## SODA.3, Superoxide dismutase [Mn] 3.4, mitochondrial, Zea mays

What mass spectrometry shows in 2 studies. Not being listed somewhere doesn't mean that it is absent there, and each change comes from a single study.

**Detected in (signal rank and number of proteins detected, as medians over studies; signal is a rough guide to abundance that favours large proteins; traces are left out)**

embryo  no. 550 of 1400 (1 study)
callus  no. 700 of 1400 (1 study)

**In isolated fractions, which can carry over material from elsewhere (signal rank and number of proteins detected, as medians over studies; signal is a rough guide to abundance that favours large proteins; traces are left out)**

root, soluble fraction  no. 270 of 1100 (1 study)

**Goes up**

callus induced in culture from immature zygotic embryos of maize Tuxpeño VS-535 vs immature zygotic embryos of maize Tuxpeño VS-535; callus induced from immature embryo (one month) vs immature embryo: 2.3-fold (n=3)
mature zygotic embryos of maize Tuxpeño VS-535 vs immature zygotic embryos of maize Tuxpeño VS-535; mature embryo vs immature embryo: 3.4-fold (n=3)